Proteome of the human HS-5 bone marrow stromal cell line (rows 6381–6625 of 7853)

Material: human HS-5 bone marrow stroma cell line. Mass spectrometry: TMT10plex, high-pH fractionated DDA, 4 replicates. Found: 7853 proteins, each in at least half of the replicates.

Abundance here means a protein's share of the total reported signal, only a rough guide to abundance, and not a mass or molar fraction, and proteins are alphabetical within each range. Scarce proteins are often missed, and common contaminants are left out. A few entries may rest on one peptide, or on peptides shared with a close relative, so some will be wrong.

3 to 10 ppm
Glutathione S-transferase theta-2 (A0A087WY67); Sedoheptulokinase (A0A0B4J2A0); Laccase domain-containing protein 1 (A0A0D9SEW6); Alpha/beta hydrolase domain-containing protein 17B (ABHD17B) [Q5VST6]; (Lyso)-N-acylphosphatidylethanolamine lipase (ABHD4) [Q8TB40]; Tyrosine-protein kinase ABL2 (ABL2) [P42684]; AFG2-interacting ribosome maturation factor (AIRIM) [Q9NX04]; Succinate-semialdehyde dehydrogenase, mitochondrial (ALDH5A1) [C9J8Q5]; Dolichyl pyrophosphate Man9GlcNAc2 alpha-1,3-glucosyltransferase (ALG6) [A2A2G4]; Probable dolichyl pyrophosphate Glc1Man9GlcNAc2 alpha-1,3-glucosyltransferase (ALG8) [E9PK79]; Arf-GAP with Rho-GAP domain, ANK repeat and PH domain-containing protein 3 (ARAP3) [Q8WWN8]; Cotranscriptional regulator ARB2A (ARB2A) [Q8WUF8]; Rho GTPase-activating protein 23 (ARHGAP23) [Q9P227]; Sarcoplasmic/endoplasmic reticulum calcium ATPase regulator ARLN (ARLN) [Q8WVX3]; Ankyrin repeat and SOCS box protein 6 (ASB6) [F6TX30]; ATPase family AAA domain-containing protein 3B (ATAD3B) [Q5T9A4]; Probable phospholipid-transporting ATPase IIB (ATP9B) [O43861]; Ataxin-3 (ATXN3) [A0A087X1A8]; Bcl-2 homologous antagonist/killer (BAK1) [Q16611]; Protein BANP (BANP) [Q8N9N5]; B-cell lymphoma 3 protein (BCL3) [P20749]; BMP-binding endothelial regulator protein (BMPER) [Q8N8U9]; Loss of heterozygosity, 12, chromosomal region 1, isoform CRA_c (BORCS5) [G3V1P3]; Protein BORCS7-ASMT (BORCS7-ASMT) [A0A0B4J1R7]; Bromodomain-containing protein 1 (BRD1) [J3KQ61]; Membrane protein BRI3 (BRI3) [O95415]; BTB (POZ) domain containing 10, isoform CRA_c (BTBD10) [B7Z503]; Uncharacterized protein C1orf21 (C1orf21) [Q9H246].
UPF0489 protein C5orf22 (C5orf22) [Q49AR2]; Voltage-dependent L-type calcium channel subunit beta-3 (CACNB3) [F8VNV8]; Calcium homeostasis modulator protein 2 (CALHM2) [Q9HA72]; 3-oxoacyl-[acyl-carrier-protein] reductase (CBR4) [Q8N4T8]; Protein Daple (CCDC88C) [Q9P219]; Coiled-coil domain-containing protein 92 (CCDC92) [Q53HC0]; Programmed cell death 1 ligand 1 (CD274) [Q9NZQ7]; M-phase inducer phosphatase 2 (CDC25B) [B4DIG0]; M-phase inducer phosphatase 3 (CDC25C) [P30307]; Cyclin-dependent kinase 2-associated protein 1 (CDK2AP1) [O14519]; Protein CEBPZOS (CEBPZOS) [A8MTT3]; Centromere protein S (CENPS) [Q8N2Z9]; Centrosomal protein of 104 kDa (CEP104) [O60308]; Centrosomal protein of 120 kDa (CEP120) [Q8N960]; Cysteine-rich hydrophobic domain-containing protein 2 (CHIC2) [D6RDW7]; Chondroitin sulfate synthase 2 (CHPF) [Q8IZ52]; Chromatin accessibility complex protein 1 (CHRAC1) [E5RGS9]; Carbohydrate sulfotransferase 3 (CHST3) [Q7LGC8]; Chondroitin sulfate synthase 1 (CHSY1) [Q86X52]; Protein Churchill (CHURC1) [Q8WUH1]; Chloride intracellular channel protein 2 (CLIC2) [O15247]; Heme A synthase COX15 (COX15) [Q7KZN9]; Cardiolipin synthase (CMP-forming) (CRLS1) [Q9UJA2]; Casein kinase I isoform gamma-3 (CSNK1G3) [Q9Y6M4]; Cathepsin K (CTSK) [P43235]; Cytoplasmic tRNA 2-thiolation protein 1 (CTU1) [Q7Z7A3]; DALR anticodon-binding domain-containing protein 3 (DALRD3) [Q5D0E6]; DENN domain-containing protein 1A (DENND1A) [Q8TEH3].
DEP domain-containing protein 7 (DEPDC7) [A0A087WW54]; Diacylglycerol kinase (DGKZ) [E9PNL8]; Myotonin-protein kinase (DMPK) [M0R333]; DnaJ homolog subfamily B member 7 (DNAJB7) [Q7Z6W7]; Dedicator of cytokinesis protein 9 (DOCK9) [A0A088AWN3]; Probable E3 ubiquitin-protein ligase DTX2 (DTX2) [E7ET89]; Dual specificity protein phosphatase 1 (DUSP1) [P28562]; Cytoplasmic dynein 2 intermediate chain 1 (DYNC2I1) [Q8WVS4]; ABC-type antigen peptide transporter (E7ENX8); Transcription factor COE3 (EBF3) [Q9H4W6]; Peroxisomal bifunctional enzyme (EHHADH) [Q08426]; Eukaryotic translation initiation factor 2-alpha kinase 3 (EIF2AK3) [C9J185]; ETS-related transcription factor Elf-2 (ELF2) [Q15723]; ER membrane protein complex subunit 9 (EMC9) [H0YNH6]; Epigen (EPGN) [H3BM13]; Ergosterol biosynthetic protein 28 homolog (ERG28) [Q9UKR5]; ERBB receptor feedback inhibitor 1 (ERRFI1) [Q9UJM3]; Exonuclease 1 (EXO1) [Q9UQ84]; Fatty acid-binding protein, adipocyte (FABP4) [P15090]; Protein FAM185A (FAM185A) [C9JFL0]; Uncharacterized protein FAM241A (FAM241A) [Q8N8J7]; Protein FAM76A (FAM76A) [E9PQL1]; Fas-activated serine/threonine kinase (FASTK) [G3V1R6]; Fibulin-1 (FBLN1) [P23142]; Ferry endosomal RAB5 effector complex subunit 3 (FERRY3) [Q9NQ89]; FYVE, RhoGEF and PH domain-containing protein 4 (FGD4) [B7Z493]; FHF complex subunit HOOK-interacting protein 2B (FHIP2B) [Q86V87]; Fibrinogen C domain-containing protein 1 (FIBCD1) [H0Y4Y8].
Formin-1 (FMN1) [Q68DA7]; Protein farnesyltransferase subunit beta (FNTB) [P49356]; Fibrous sheath-interacting protein 2 (FSIP2) [J3QTJ6]; Furin (FURIN) [P09958]; GDP-fucose protein O-fucosyltransferase 4 (FUT11) [Q495W5]; Gamma-aminobutyric acid receptor-associated protein-like 1 (GABARAPL1) [F5GZY7]; Polypeptide N-acetylgalactosaminyltransferase 11 (GALNT11) [B7Z3L9]; Glycine cleavage system H protein, mitochondrial (GCSH) [P23434]; GTP-binding protein GEM (GEM) [P55040]; GDNF family receptor alpha-1 (GFRA1) [P56159]; GPN-loop GTPase 2 (GPN2) [Q9H9Y4]; Golgi pH regulator A (GPR89A) [B7ZAQ6]; Glutathione peroxidase 7 (GPX7) [Q96SL4]; GRAM domain-containing protein 1A (GRAMD1A) [M0QZ12]; HAUS augmin-like complex subunit 1 (HAUS1) [Q96CS2]; HCG2039718, isoform CRA_g (HCG_2039718) [K7EN88]; 5'-deoxynucleotidase HDDC2 (HDDC2) [Q7Z4H3]; Krueppel-related zinc finger protein 1 (HKR1) [K7EPW3]; Alpha-L-iduronidase (IDUA) [D6REB5]; Intraflagellar transport protein 46 homolog (IFT46) [E9PR06]; Integrator complex subunit 8 (INTS8) [Q75QN2]; Protein Jade-1 (JADE1) [Q6IE81]; Bifunctional peptidase and arginyl-hydroxylase JMJD5 (KDM8) [Q8N371]; Protein KHNYN (KHNYN) [O15037]; Uncharacterized protein KIAA0513 (KIAA0513) [O60268]; Kinesin-like protein KIFC3 (KIFC3) [Q9BVG8]; Krueppel-like factor 4 (KLF4) [A0A087X0S4]; Lethal(3)malignant brain tumor-like protein 3 (L3MBTL3) [Q96JM7].
Galectin-related protein (LGALSL) [Q3ZCW2]; LHFPL tetraspan subfamily member 2 protein (LHFPL2) [Q6ZUX7]; LIM domain transcription factor LMO4 (LMO4) [P61968]; Leucine-rich repeat and calponin homology domain-containing protein 2 (LRCH2) [Q5VUJ6]; Low-density lipoprotein receptor-related protein 12 (LRP12) [Q9Y561]; Low-density lipoprotein receptor-related protein 6 (LRP6) [F5H7J9]; Latexin (LXN) [Q9BS40]; Melanoma-associated antigen 3 (MAGEA3) [P43357]; Mitogen-activated protein kinase kinase kinase 1 (MAP3K1) [Q13233]; Mitogen-activated protein kinase-binding protein 1 (MAPKBP1) [O60336]; Myc-associated zinc finger protein (MAZ) [A0A087WWR2]; Mediator of RNA polymerase II transcription subunit 15 (MED15) [C9JEM1]; Mediator of RNA polymerase II transcription subunit 28 (MED28) [A0A087X0M1]; tRNA (guanine-N(7)-)-methyltransferase (METTL1) [Q9UBP6]; tRNA N(3)-cytidine methyltransferase METTL2B (METTL2B) [Q6P1Q9]; MICOS complex subunit MIC10 (MINOS1) [A0A087WU07]; MKL/myocardin-like protein 1 (MKL1) [A0A087WU73]; Malonyl-CoA decarboxylase, mitochondrial (MLYCD) [O95822]; MRG/MORF4L-binding protein (MRGBP) [Q9NV56]; rRNA methyltransferase 1, mitochondrial (MRM1) [Q6IN84]; Methionine-R-sulfoxide reductase B3 (MSRB3) [F5H199]; Mitochondrial amidoxime reducing component 2 (MTARC2) [Q969Z3]; Myotubularin-related protein 4 (MTMR4) [J3QR65]; Unconventional myosin-Ig (MYO1G) [B0I1T2]; N-alpha-acetyltransferase 20 (NAA20) [P61599]; Neuron navigator 2 (NAV2) [A0A0A0MTE8]; NADH dehydrogenase [ubiquinone] 1 beta subcomplex subunit 8, mitochondrial (NDUFB8) [O95169]; NFATC2-interacting protein (NFATC2IP) [Q8NCF5].
Nidogen-2 (NID2) [A0A087WZP6]; Ninein (NIN) [C9J066]; NLR family member X1 (NLRX1) [Q86UT6]; H/ACA ribonucleoprotein complex subunit 3 (NOP10) [Q9NPE3]; Atrial natriuretic peptide receptor 2 (NPR2) [P20594]; Nitrogen permease regulator 3-like protein (NPRL3) [B7Z6Q0]; Protocadherin beta-3 (PCDHB3) [Q9Y5E6]; Protocadherin gamma-C3 (PCDHGC3) [Q9UN70]; Pecanex-like protein 3 (PCNX3) [Q9H6A9]; Platelet-derived growth factor receptor-like protein (PDGFRL) [Q15198]; Sesquipedalian-2 (PHETA2) [Q6ICB4]; PHD finger protein 10 (PHF10) [Q8WUB8]; Phosphorylase b kinase gamma catalytic chain, liver/testis isoform (PHKG2) [J3KNN3]; Phosphatidylserine decarboxylase proenzyme, mitochondrial (PISD) [H0Y7P7]; cAMP-dependent protein kinase inhibitor alpha (PKIA) [P61925]; 1-phosphatidylinositol 4,5-bisphosphate phosphodiesterase delta-3 (PLCD3) [Q8N3E9]; Polyisoprenoid diphosphate/phosphate phosphohydrolase PLPP6 (PLPP6) [Q8IY26]; Patatin-like phospholipase domain-containing protein 2 (PNPLA2) [Q96AD5]; DNA polymerase kappa (POLK) [Q9UBT6]; DNA-directed RNA polymerase II subunit RPB7 (POLR2G) [P62487]; Nuclear envelope pore membrane protein POM 121C (POM121C) [A8CG34]; Protein O-mannosyl-transferase 1 (POMT1) [Q9Y6A1]; Protein phosphatase 1 regulatory subunit 14B (PPP1R14B) [Q96C90]; Phosphoribosyltransferase domain-containing protein 1 (PRTFDC1) [Q9NRG1]; Homologous-pairing protein 2 homolog (PSMC3IP) [K7EQS1]; Phosphatidylinositol 3,4,5-trisphosphate 3-phosphatase and dual-specificity protein phosphatase PTEN (PTEN) [A0A087WT17]; Phosphatidylglycerophosphatase and protein-tyrosine phosphatase 1 (PTPMT1) [Q8WUK0]; DNA repair protein RAD51 homolog 3 (RAD51C) [J3QKK3].
RNA guanine-N7 methyltransferase activating subunit (RAMAC) [Q9BTL3]; Ras-related protein Rap-2c (RAP2C) [Q9Y3L5]; Putative ribosome-binding factor A, mitochondrial (RBFA) [Q8N0V3]; Replication initiator 1 (REPIN1) [C9JYJ8]; DNA-binding protein RFX5 (RFX5) [F8W689]; Rho-related GTP-binding protein RhoB (RHOB) [P62745]; GTP-binding protein Rit1 (RIT1) [Q92963]; RING finger protein 10 (RNF10) [H0YFQ9]; E3 ubiquitin-protein ligase RNF139 (RNF139) [Q8WU17]; E3 ubiquitin-protein ligase RNF220 (RNF220) [Q5VTB9]; RING-box protein 2 (RNF7) [Q9UBF6]; RNA-binding region-containing protein 3 (RNPC3) [Q96LT9]; Retinitis pigmentosa 9 protein (RP9) [Q8TA86]; Ribosomal protein S6 kinase (RPS6KA1) [E9PGT3]; RWD domain-containing protein 3 (RWDD3) [Q9Y3V2]; Scavenger receptor class F member 2 (SCARF2) [A0A096LNX8]; Selenocysteine lyase (SCLY) [A0A0A0MQU4]; Succinate dehydrogenase cytochrome b560 subunit, mitochondrial (SDHC) [Q99643]; Vesicle transport protein SFT2C (SFT2D3) [Q587I9]; Epsilon-sarcoglycan (SGCE) [B7Z2R4]; Spindle and kinetochore-associated protein 2 (SKA2) [Q8WVK7]; Sulfate transporter (SLC26A2) [P50443]; Solute carrier family 26 member 6 (SLC26A6) [C9J6Y3]; Anion exchange protein 2 (SLC4A2) [P04920]; Nonsense-mediated mRNA decay factor SMG5 (SMG5) [Q9UPR3]; Small integral membrane protein 26 (SMIM26) [A0A096LP01]; snRNA-activating protein complex subunit 4 (SNAPC4) [Q5SXM2]; Sorting nexin-19 (SNX19) [Q92543].
Sperm protein associated with the nucleus on the X chromosome B1 (SPANXB1) [Q9NS25]; Serine protease inhibitor Kazal-type 4 (SPINK4) [O60575]; SPRY domain-containing protein 3 (SPRYD3) [F8VWW7]; StAR-related lipid transfer protein 3 (STARD3) [J3QLM1]; Serine/threonine-protein kinase STK11 (STK11) [K7EP59]; Sulfotransferase (SULT1A4) [A0A0A6YYL2]; Histone-lysine N-methyltransferase SUV39H1 (SUV39H1) [O43463]; Synaptic vesicle glycoprotein 2A (SV2A) [Q7L0J3]; Synaptotagmin I, isoform CRA_b (SYT1) [J3KQA0]; Transcriptional adapter 2-beta (TADA2B) [Q86TJ2]; TAF5-like RNA polymerase II p300/CBP-associated factor-associated factor 65 kDa subunit 5L (TAF5L) [O75529]; Transcription initiation factor TFIID subunit 9 (TAF9) [Q16594]; TBC1 domain family member 25 (TBC1D25) [Q3MII6]; Transcription factor E2-alpha (TCF3) [P15923]; G/T mismatch-specific thymine DNA glycosylase (TDG) [G8JL98]; TCF3 (E2A) fusion partner (In childhood Leukemia), isoform CRA_c (TFPT) [A0A024R4Q5]; Receptor protein serine/threonine kinase (TGFBR1) [B4DY26]; TERF1-interacting nuclear factor 2 (TINF2) [Q9BSI4]; Transmembrane and coiled-coil domain-containing protein 4 (TMCO4) [A0A075B6H3]; Transmembrane and coiled-coil domain-containing protein 6 (TMCO6) [Q96DC7]; Transmembrane protein 201 (TMEM201) [Q5SNT2]; Chromosome 1 open reading frame 160, isoform CRA_e (TMEM222) [H0Y861]; Transmembrane protein 223 (TMEM223) [A0PJW6]; Transmembrane protein 230 (TMEM230) [Q96A57]; Trinucleotide repeat-containing gene 6A protein (TNRC6A) [Q8NDV7]; EKC/KEOPS complex subunit TPRKB (TPRKB) [Q9Y3C4]; TraB domain-containing protein (TRABD) [J3KPT4]; tRNA (cytosine(38)-C(5))-methyltransferase (TRDMT1) [O14717].
Trophinin (TRO) [A0A087X070]; tRNA-splicing endonuclease subunit Sen54 (TSEN54) [Q7Z6J9]; Tetratricopeptide repeat protein 13 (TTC13) [Q8NBP0]; tRNA wybutosine-synthesizing protein 3 homolog (TYW3) [Q6IPR3]; Ubiquitin-conjugating enzyme E2 D1 (UBE2D1) [A0A087WW00]; Ubinuclein-1 (UBN1) [Q9NPG3]; RING finger protein unkempt homolog (UNK) [Q9C0B0]; Ubiquitin carboxyl-terminal hydrolase 40 (USP40) [Q9NVE5]; von Willebrand factor A domain-containing protein 5A (VWA5A) [O00534]; WD repeat, SAM and U-box domain-containing protein 1 (WDSUB1) [Q8N9V3]; Serine/threonine-protein kinase WNK4 (WNK4) [Q96J92]; DNA repair protein-complementing XP-A cells (XPA) [F2Z2T2]; Probable ribonuclease ZC3H12C (ZC3H12C) [Q9C0D7]; Zinc finger CCHC domain-containing protein 3 (ZCCHC3) [Q9NUD5]; Palmitoyltransferase ZDHHC5 (ZDHHC5) [Q9C0B5]; Zinc finger protein 214 (ZNF214) [Q9UL59]; Neurotrophin receptor-interacting factor homolog (ZNF274) [A0A0A0MR47]; Zinc finger protein 511 (ZNF511) [Q8NB15]; Zinc finger protein 644 (ZNF644) [Q9H582]; Zinc finger protein 804A (ZNF804A) [Q7Z570]; ZZ-type zinc finger-containing protein 3 (ZZZ3) [Q8IYH5].